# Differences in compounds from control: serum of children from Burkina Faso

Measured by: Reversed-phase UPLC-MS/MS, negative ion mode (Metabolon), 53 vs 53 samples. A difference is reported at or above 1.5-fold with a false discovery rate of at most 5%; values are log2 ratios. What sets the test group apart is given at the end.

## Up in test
* 4-Vinylguaiacol sulfate	+1.1
* 14-HDoHE or 17-HDoHE	+0.8
* Taurocholic acid	+0.8
* 12-HETE	+0.7
* 1-Carboxyethylleucine	+0.7
* Benzoic acid	+0.6
* Thromboxane B2	+0.6

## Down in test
* 4-Allylphenol sulfate	-3.0
* Oxalic acid	-1.1
* Tartronic acid	-0.9
* 2,3-Dihydroxy-2-methylbutyric acid	-0.8
* Methyl glucopyranoside	-0.8
* Pregnenolone sulfate	-0.7
* Pregnenediol sulfate (tentative)	-0.6

The comparison: Plasmodium falciparum infection vs non-infected. The same children were sampled at an uninfected baseline and again when blood-stage Plasmodium falciparum infection was detected. Their serum was compared using the negative-ion reversed-phase method of an untargeted metabolomics platform. Malaria can activate platelets and inflammation and can disturb liver function and bile acid handling.

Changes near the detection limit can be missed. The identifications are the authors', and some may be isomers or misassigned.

Higher levels during infection include lipid mediators made mainly by platelets and leukocytes, namely 12-HETE, thromboxane B2 and 14- or 17-HDoHE, along with taurocholic acid. Several of the strongest changes involve food-derived compounds, such as 4-allylphenol sulfate, 4-vinylguaiacol sulfate, methyl glucopyranoside and benzoic acid. Because the two samples from each child were taken at different times, these may reflect changes in diet as much as infection. Pregnenolone sulfate and a pregnenediol sulfate, both steroid sulfates, were lower.